== Polar metabolites (positive-ion mode) in whole zebrafish embryos at 48 h post-fertilization ==

Zebrafish embryos were raised to 48 h post-fertilization, exposed in their chorions to DMSO-containing medium for 6 h, then pooled, cryo-ground and extracted in 80% methanol. These are the vehicle controls of a study comparing the Complex I inhibitor rotenone with Fasnall, sold as a fatty acid synthase inhibitor but found by the study to inhibit Complex I, and two established fatty acid synthase inhibitors. Targeted LC-MS in positive-ion mode covers amino acids, nucleosides, acylcarnitines and related compounds.

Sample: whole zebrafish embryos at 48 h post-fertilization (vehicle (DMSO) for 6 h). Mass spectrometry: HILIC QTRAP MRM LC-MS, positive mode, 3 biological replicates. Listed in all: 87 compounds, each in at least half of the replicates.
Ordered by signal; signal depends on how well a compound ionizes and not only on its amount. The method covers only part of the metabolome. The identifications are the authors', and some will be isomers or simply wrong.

Betaine; Creatine; Tyrosine; Arginine; Tryptophan; Methionine; CAR 2:0; Dimethylglycine; Glutamine; Lysine; Alanine; AMP; Guanine; Hypoxanthine; Carnitine; Isoleucine.
Valine; Glutathione; Inosine; Histidine; Leucine; ADP; Butyrylcarnitine; ATP; Serine; Citrulline; N6,N6,N6-Trimethyllysine; Ornithine; Asymmetric dimethylarginine; GABA; Proline; NAD+.
Asparagine; Threonine; Ethanolamine; 3-Ureidopropionic acid; Valerylcarnitine; Deoxycytidine; Pyroglutamic acid; Propionylcarnitine; CAR 18:1; Urea; Sarcosine; CAR 16:0; Cytidine; Glycine; trans-4-Hydroxyproline; Acetylcarnitine.
Guanosine; CAR 18:0; N6-Acetyllysine; N-alpha-Acetyllysine; Nicotinamide; 4-Aminobenzoic acid; Pipecolic acid; Adenine; Acetyl-CoA; CAR 13:0; CAR 6:0; CAR 14:1; CAR 8:0; CAR 16:1; CAR 17:0; Deoxyguanosine.
beta-Alanine; CAR 12:0; CAR 14:0; CAR 20:1; CAR 22:1; CAR 9:0; CAR 15:0; CAR 1:0; N-Acetylmethionine; CAR 11:0; CAR 12:1; CAR 17:1; Imidazoleacetic acid; N6,N6-Dimethyllysine; Kynurenic acid; N6-Methyllysine.
CAR 3:0;DC; Kynurenine; Adenosylcobalamin; Methylcobalamin; Myristoyl-CoA; Malonyl-CoA; Octanoyl-CoA.

Betaine and creatine are the most prominent signals, followed by tyrosine, arginine and tryptophan. Acetylcarnitine (CAR 2:0) is the dominant acylcarnitine, and most long-chain acylcarnitines are low. The yolk is part of whole-embryo extracts.